Title: Proteins in mitochondria isolated from mouse hind-leg skeletal muscle

Mitochondria were purified from the hind-leg skeletal muscle of mice. The muscle came from the leg opposite a fibrosarcoma induced by injecting the chemical carcinogen 3-methylcholanthrene. Proteins were identified against a database restricted to mitochondria-associated mouse proteins and quantified by spectral counting.

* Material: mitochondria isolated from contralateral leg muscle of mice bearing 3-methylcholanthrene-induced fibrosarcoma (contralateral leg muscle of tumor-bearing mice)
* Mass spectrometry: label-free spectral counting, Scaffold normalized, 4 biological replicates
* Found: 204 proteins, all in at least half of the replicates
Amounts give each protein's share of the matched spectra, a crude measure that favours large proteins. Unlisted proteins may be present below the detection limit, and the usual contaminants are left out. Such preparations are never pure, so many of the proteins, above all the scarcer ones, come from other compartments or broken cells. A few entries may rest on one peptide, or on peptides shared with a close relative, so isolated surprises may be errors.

1. Atp5f1a	5.4%, annotated in: mitochondrion and cell membrane
2. Atp5f1b	4.5%, annotated in: mitochondrion
3. Slc25a4	4.4%, annotated in: mitochondrion and membrane
4. Slc25a12	3.4%, annotated in: mitochondrion
5. Actb	2.5%, annotated in: cytoplasm and cytoskeleton
6. Aco2	2.1%, annotated in: mitochondrion
7. Uqcrc2	1.9%, annotated in: mitochondrion
8. Cs	1.8%, annotated in: mitochondrion
9. Ogdh	1.8%, annotated in: mitochondrion and nucleus
10. Acadvl	1.4%, annotated in: mitochondrion
11. Ndufa9	1.4%, annotated in: mitochondrion
12. Uqcrc1	1.2%, annotated in: mitochondrion
13. Hadha	1.2%, annotated in: mitochondrion
14. Ndufs2	1.2%, annotated in: mitochondrion
15. Vdac1	1.2%, annotated in: mitochondrion and cell membrane
16. Slc25a3	1.2%
17. Atp5f1c	1.1%, annotated in: mitochondrion
18. Atp5po	1.1%, annotated in: mitochondrion
19. Ndufs1	1.1%, annotated in: mitochondrion
20. Slc25a11	1.1%, annotated in: mitochondrion
21. Atp5pb	1.1%, annotated in: mitochondrion
22. Sdha	1.1%, annotated in: mitochondrion
23. Pdha1	1.1%, annotated in: mitochondrion
24. Nnt	1%, annotated in: mitochondrion
25. Immt	1%, annotated in: mitochondrion
26. Mdh2	0.99%, annotated in: mitochondrion
27. Hadhb	0.91%, annotated in: mitochondrion and endoplasmic reticulum
28. Atp5pd	0.88%, annotated in: mitochondrion
29. Acaa2	0.87%, annotated in: mitochondrion
30. Ndufa10	0.87%, annotated in: mitochondrion
31. Dld	0.84%, annotated in: mitochondrion and nucleus
32. Ndufv1	0.81%, annotated in: mitochondrion
33. Idh2	0.81%, annotated in: mitochondrion
34. Cyc1	0.81%, annotated in: mitochondrion
35. Gpd2	0.77%, annotated in: mitochondrion
36. Idh3a	0.76%, annotated in: mitochondrion
37. Uqcrq	0.74%, detected in 3 of 4, annotated in: mitochondrion
38. Got2	0.73%, detected in 3 of 4, annotated in: mitochondrion and cell membrane
39. Ndufs3	0.72%, annotated in: mitochondrion
40. Dlat	0.72%, annotated in: mitochondrion
41. Vdac3	0.68%, annotated in: mitochondrion and membrane
42. Atp5mc3	0.64%, detected in 2 of 4, annotated in: mitochondrion
43. Acsl1	0.64%, annotated in: mitochondrion and peroxisome
44. Phb2	0.63%, annotated in: mitochondrion and cytoplasm
45. Cpt1b	0.61%, annotated in: mitochondrion
46. Pdhb	0.6%, annotated in: mitochondrion
47. Gapdh	0.59%, annotated in: cytoplasm and cytosol
48. Suclg1	0.57%, annotated in: mitochondrion
49. Fh	0.55%, annotated in: mitochondrion and cytoplasm
50. Dlst	0.54%, annotated in: mitochondrion and nucleus
51. Myl11	0.51%
52. Mtnd4	0.49%, annotated in: mitochondrion
53. Phb1	0.49%, annotated in: mitochondrion and nucleus
54. Nipsnap2	0.49%, annotated in: mitochondrion and cytoplasm
55. Mpc2	0.48%, annotated in: mitochondrion
56. Vdac2	0.45%, annotated in: mitochondrion and membrane
57. Crat	0.44%, annotated in: endoplasmic reticulum and peroxisome
58. Cox5a	0.43%, annotated in: mitochondrion
59. Uqcrfs1	0.43%, annotated in: mitochondrion
60. Samm50	0.43%, annotated in: mitochondrion and cytoplasm
61. Mtco2	0.43%, annotated in: mitochondrion
62. Coq8a	0.42%, annotated in: mitochondrion
63. Ndufa12	0.42%, annotated in: mitochondrion
64. Cox4i1	0.42%, annotated in: mitochondrion
65. Acadl	0.42%, detected in 3 of 4, annotated in: mitochondrion
66. Hbb-b1	0.41%
67. Atp5mg	0.41%, annotated in: mitochondrion
68. Ndufa13	0.4%, annotated in: mitochondrion and nucleus
69. Hspd1	0.39%, annotated in: mitochondrion
70. Etfa	0.38%, detected in 3 of 4, annotated in: mitochondrion
71. Ndufa2	0.37%, annotated in: mitochondrion
72. Atp5me	0.37%, annotated in: mitochondrion
73. Sdhc	0.36%, annotated in: mitochondrion
74. Acadm	0.36%, annotated in: mitochondrion
75. Cox6c	0.34%, annotated in: mitochondrion
76. Slc25a13	0.34%, annotated in: mitochondrion
77. Pc	0.34%, annotated in: mitochondrion
78. Sdhb	0.34%, detected in 3 of 4, annotated in: mitochondrion
79. Eef1a1	0.32%, annotated in: cytoplasm and nucleus
80. Hspa9	0.32%
81. Slc4a1	0.32%, annotated in: cell membrane and basolateral cell membrane
82. Eci1	0.31%, detected in 3 of 4, annotated in: mitochondrion
83. Cycs	0.31%, annotated in: mitochondrion
84. Sucla2	0.31%, detected in 3 of 4, annotated in: mitochondrion
85. Apoo	0.3%, annotated in: mitochondrion and endoplasmic reticulum
86. Aldoa	0.29%, annotated in: cytoplasm and myofibril
87. Acat1	0.29%, annotated in: mitochondrion
88. Ndufv2	0.29%, detected in 3 of 4, annotated in: mitochondrion
89. Ndufa8	0.29%, annotated in: mitochondrion
90. Ndufs4	0.29%, annotated in: mitochondrion
91. Hba	0.28%
92. Mtnd5	0.27%, annotated in: mitochondrion
93. Me3	0.27%, annotated in: mitochondrion
94. Coq6	0.26%, detected in 3 of 4, annotated in: mitochondrion and Golgi
95. Sdr39u1	0.26%
96. Ndufa6	0.25%, annotated in: mitochondrion
97. Ndufb4	0.25%, annotated in: mitochondrion
98. Ivd	0.24%, detected in 3 of 4, annotated in: mitochondrion
99. Acot2	0.24%, detected in 3 of 4, annotated in: mitochondrion
100. Aifm1	0.24%, annotated in: mitochondrion and cytoplasm
101. Uqcrb	0.23%, annotated in: mitochondrion
102. Atp5f1d	0.23%, annotated in: mitochondrion
103. Tspo	0.22%, annotated in: mitochondrion and membrane
104. Apool	0.21%, detected in 3 of 4, annotated in: mitochondrion
105. Glud1	0.21%, detected in 3 of 4, annotated in: mitochondrion and endoplasmic reticulum
106. Hbb-b2	0.21%
107. Ndufa4	0.21%, annotated in: mitochondrion
108. Sod2	0.21%, annotated in: mitochondrion
109. Cyb5r1	0.21%, detected in 3 of 4, annotated in: membrane
110. Mtch2	0.21%, annotated in: mitochondrion
111. Tufm	0.21%, detected in 3 of 4, annotated in: mitochondrion
112. Ndufv3	0.21%, detected in 3 of 4, annotated in: mitochondrion
113. Ckmt2	0.2%, annotated in: mitochondrion
114. Idh3g	0.2%, detected in 3 of 4, annotated in: mitochondrion
115. Ank1	0.2%, detected in 3 of 4, annotated in: cytoplasm and cytoskeleton
116. Myh4	0.18%, detected in 2 of 4, annotated in: cytoplasm and myofibril
117. Mgst3	0.18%, annotated in: mitochondrion
118. Ndufb10	0.18%, annotated in: mitochondrion
119. Ndufb5	0.18%, annotated in: mitochondrion
120. Lonp1	0.18%, detected in 3 of 4, annotated in: mitochondrion
121. Higd1a	0.17%, detected in 3 of 4, annotated in: mitochondrion
122. Lrpprc	0.17%, detected in 3 of 4, annotated in: mitochondrion and nucleus
123. Mtnd1	0.17%, annotated in: mitochondrion
124. Ndufs7	0.17%, annotated in: mitochondrion
125. Abcb7	0.17%, detected in 3 of 4, annotated in: mitochondrion
126. Atp5mk	0.17%, annotated in: mitochondrion
127. Pygm	0.17%
128. Slc25a1	0.16%, detected in 3 of 4, annotated in: mitochondrion
129. Actn2	0.16%, detected in 2 of 4, annotated in: cytoplasm and myofibril
130. H2ac21	0.16%, detected in 2 of 4, annotated in: nucleus and chromosome
131. Mtfp1	0.15%, annotated in: mitochondrion
132. Iars2	0.14%, detected in 3 of 4, annotated in: mitochondrion
133. Aldh2	0.14%, detected in 3 of 4, annotated in: mitochondrion
134. Etfb	0.14%, detected in 3 of 4, annotated in: mitochondrion
135. Atp5mf	0.14%, annotated in: mitochondrion
136. Ndufa5	0.14%, annotated in: mitochondrion
137. Ndufs8	0.14%, annotated in: mitochondrion
138. Slc25a20	0.14%, detected in 3 of 4, annotated in: mitochondrion
139. Acad9	0.14%, detected in 3 of 4, annotated in: mitochondrion
140. Cox6a1	0.14%, detected in 3 of 4, annotated in: mitochondrion
141. Pdk2	0.14%, annotated in: mitochondrion
142. Aldh6a1	0.14%, annotated in: mitochondrion
143. Echs1	0.14%, annotated in: mitochondrion
144. Mtco1	0.14%, annotated in: mitochondrion
145. Uqcr10	0.13%, annotated in: mitochondrion
146. Ndufb8	0.13%, annotated in: mitochondrion
147. Ndufb9	0.13%, annotated in: mitochondrion
148. Hibadh	0.12%, detected in 2 of 4, annotated in: mitochondrion
149. Pdhx	0.12%, detected in 2 of 4, annotated in: mitochondrion
150. Mcu	0.12%, detected in 2 of 4, annotated in: mitochondrion
151. Dbt	0.12%, detected in 2 of 4, annotated in: mitochondrion
152. L2hgdh	0.11%, detected in 3 of 4, annotated in: mitochondrion
153. Ndufb6	0.11%, annotated in: mitochondrion
154. Slc25a42	0.11%, detected in 3 of 4, annotated in: mitochondrion
155. Alb	0.11%, annotated in: secreted
156. Myl1	0.11%, detected in 2 of 4
157. Ldb3	0.11%, detected in 2 of 4, annotated in: cytoplasm and perinuclear region
158. Tpm1	0.11%, detected in 2 of 4, annotated in: cytoplasm and cytoskeleton
159. Decr1	0.1%, detected in 3 of 4, annotated in: mitochondrion
160. Pccb	0.099%, detected in 3 of 4, annotated in: mitochondrion
161. Atp5mj	0.099%, detected in 3 of 4, annotated in: mitochondrion
162. Pgam1	0.092%, detected in 2 of 4
163. Cisd1	0.092%, detected in 3 of 4, annotated in: mitochondrion
164. Lactb	0.092%, detected in 3 of 4, annotated in: mitochondrion
165. Cox6a2	0.092%, detected in 3 of 4, annotated in: mitochondrion
166. Ndufa7	0.092%, detected in 3 of 4, annotated in: mitochondrion
167. Prdx3	0.092%, detected in 3 of 4, annotated in: mitochondrion and cytoplasm
168. Etfdh	0.092%, detected in 2 of 4, annotated in: mitochondrion
169. Mt-Cyb	0.086%, annotated in: mitochondrion
170. Ndufa1	0.086%, detected in 3 of 4, annotated in: mitochondrion
171. Hhatl	0.086%, annotated in: endoplasmic reticulum
172. Hsd17b10	0.086%, annotated in: mitochondrion
173. Tubb5	0.083%, detected in 3 of 4, annotated in: cytoplasm and cytoskeleton
174. Maob	0.079%, detected in 2 of 4, annotated in: mitochondrion
175. Mccc1	0.07%, detected in 3 of 4, annotated in: mitochondrion
176. Isoc2a	0.07%, detected in 3 of 4, annotated in: cytoplasm and nucleus
177. Mccc2	0.061%, detected in 2 of 4, annotated in: mitochondrion
178. Acads	0.061%, detected in 2 of 4, annotated in: mitochondrion
179. Kgd4	0.061%, detected in 2 of 4, annotated in: mitochondrion
180. Coq7	0.061%, detected in 2 of 4, annotated in: mitochondrion
181. Myoz1	0.053%, detected in 2 of 4, annotated in: nucleus and cell projection
182. Hibch	0.053%, detected in 2 of 4, annotated in: mitochondrion
183. Fitm1	0.053%, detected in 2 of 4, annotated in: endoplasmic reticulum
184. Tmem38a	0.053%, detected in 2 of 4, annotated in: sarcoplasmic reticulum membrane and nucleus
185. Myot	0.053%, detected in 2 of 4, annotated in: cell membrane and sarcolemma
186. Myom1	0.053%, detected in 2 of 4, annotated in: cytoplasm and myofibril
187. Tnnt3	0.053%, detected in 2 of 4
188. Tmem14c	0.053%, detected in 2 of 4, annotated in: mitochondrion
189. Chchd3	0.039%, detected in 2 of 4, annotated in: mitochondrion and cytoplasm
190. Coq9	0.039%, detected in 2 of 4, annotated in: mitochondrion
191. Atad3	0.039%, detected in 2 of 4
192. Coq5	0.039%, detected in 2 of 4, annotated in: mitochondrion
193. mt-Nd2	0.039%, detected in 2 of 4, annotated in: mitochondrion
194. Bckdk	0.039%, detected in 2 of 4, annotated in: mitochondrion
195. Bcat2	0.039%, detected in 2 of 4, annotated in: mitochondrion
196. Dnaja3	0.039%, detected in 2 of 4, annotated in: mitochondrion and cytoplasm
197. Micos13	0.039%, detected in 2 of 4, annotated in: mitochondrion
198. Fech	0.039%, detected in 2 of 4, annotated in: mitochondrion
199. Casq1	0.031%, detected in 2 of 4, annotated in: endoplasmic reticulum and sarcoplasmic reticulum
200. Oat	0.031%, detected in 2 of 4, annotated in: mitochondrion
201. Letm1	0.031%, detected in 2 of 4, annotated in: mitochondrion
202. Pdk4	0.031%, detected in 2 of 4, annotated in: mitochondrion
203. Hadh	0.031%, detected in 2 of 4, annotated in: mitochondrion and nucleus
204. Ehd2	0.031%, detected in 2 of 4, annotated in: cell membrane and membrane

The ATP synthase F1 subunits, the ADP/ATP translocase ANT1 (Slc25a4) and the aspartate/glutamate carrier aralar (Slc25a12) rank highest, alongside citric-acid-cycle and fatty-acid oxidation enzymes such as aconitase, citrate synthase and the trifunctional enzyme. The muscle isoform of carnitine palmitoyltransferase 1 (Cpt1b) fits the tissue. Sarcomeric and sarcoplasmic reticulum proteins such as alpha-actinin-3, SERCA1 (Atp2a1) and fast myosin-binding protein C show that the preparation still carries some myofibrillar and reticulum material.